Rattus norvegicus Exportin 7 (Xpo7)

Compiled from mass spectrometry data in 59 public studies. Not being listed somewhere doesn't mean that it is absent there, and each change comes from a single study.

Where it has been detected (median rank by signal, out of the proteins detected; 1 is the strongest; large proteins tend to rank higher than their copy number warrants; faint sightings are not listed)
* cerebrospinal fluid — no. 320 of 990 (1 study)
* spinal cord — no. 870 of 6700 (2 studies, 540 to 1200)
* heart primordium — no. 910 of 7200 (1 study)
* primitive heart tube — no. 910 of 7100 (1 study)
* neurointermediate lobe of pituitary — no. 960 of 7400 (2 studies, 870 to 1000)
* spermatocytes — no. 770 of 4300 (1 study)
* nucleus accumbens — no. 920 of 5900 (2 studies, 270 to 1600)
* spermatids — no. 850 of 4200 (1 study)
* Sertoli cells — no. 1000 of 4400 (1 study)
* frontal cortex — no. 1200 of 5800 (2 studies, 470 to 2000)
* medial amygdala — no. 1100 of 4500 (1 study)
* blood — no. 690 of 1400 (1 study)
* lung — no. 1800 of 7600 (2 studies, 1600 to 2000)
* medial prefrontal cortex — no. 1400 of 4500 (1 study)
* hippocampus — no. 1400 of 4400 (9 studies, middle half 1300 to 1900)
* cortical neurons — no. 1600 of 4700 (1 study)
* RCS cells — no. 1400 of 3400 (1 study)
* left atrium — no. 1800 of 5600 (1 study)
* cultured neuronal cells — no. 1900 of 6300 (1 study)
* testis — no. 1800 of 5600 (1 study)
* right atrium — no. 1900 of 5700 (1 study)
* neocortex — no. 1400 of 3300 (1 study)
* glomerulus — no. 2000 of 6200 (1 study)
* R28 cells — no. 1700 of 4200 (1 study)
* prostate — no. 1700 of 3900 (1 study)
* astrocytes — no. 1700 of 3700 (1 study)
* kidney — no. 2400 of 7300 (3 studies, 2100 to 2600)
* brain — no. 1800 of 3600 (4 studies, 1400 to 2000)
* INS-1E cells — no. 3000 of 10000 (1 study)
* heart left ventricle — no. 1800 of 3600 (2 studies, 1300 to 2200)
* heart — no. 2400 of 6400 (3 studies, 1600 to 2700)
* bone marrow mesenchymal stromal cells — no. 2600 of 7300 (1 study)
* PC12 cells — no. 1900 of 3700 (2 studies, 1700 to 2000)
* liver — no. 1900 of 3900 (6 studies, 580 to 2400)
* thymus — no. 1900 of 3800 (1 study)
* left ventricle — no. 2400 of 5400 (1 study)
* skeletal muscle — no. 1900 of 3400 (1 study)
* cerebral cortex — no. 2100 of 3900 (1 study)
* cerebellum molecular layer — no. 2400 of 5100 (1 study)
* cerebellar white matter — no. 2300 of 4900 (1 study)
* right ventricle — no. 2500 of 5300 (1 study)
* cardiac fibroblasts — no. 1800 of 2800 (1 study)
* trigeminal ganglion — no. 2400 of 4800 (1 study)
* NR8383 cells — no. 2700 of 6000 (1 study)
* kidney tubules — no. 2800 of 5900 (1 study)
* cardiomyocytes — no. 2500 of 4200 (2 studies, 1700 to 3400)

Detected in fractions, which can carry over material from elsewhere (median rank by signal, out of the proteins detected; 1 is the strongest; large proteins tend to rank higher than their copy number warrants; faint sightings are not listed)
* frontal cortex, synaptosomes — no. 650 of 6700 (1 study)
* INS-1E cells, cytoplasm — no. 1500 of 6800 (1 study)
* liver, microsomes — no. 1400 of 5400 (1 study)
* L6 myoblasts, membranes — no. 1800 of 6200 (1 study)

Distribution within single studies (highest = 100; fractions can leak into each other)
* fractions of INS-1E cells: cytoplasm 100, whole 39, nucleus 32, membranes 14

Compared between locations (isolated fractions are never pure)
* femoral bone tissue of rats; defect callus with scaffold vs contralateral bone, diabetic rats, 21 days: 1.9-fold lower (n=4)
* Rattus norvegicus INS-1E cells; cytoplasm vs total lysate: 2-fold higher (n=3)
* Rattus norvegicus INS-1E cells; membrane fraction vs total lysate: 3.6-fold lower (n=3)
* heart tissue of rats; left atrium vs left ventricle: 1.5-fold higher (n=3)
* heart tissue of rats; right atrium vs right ventricle: 1.7-fold higher (n=3)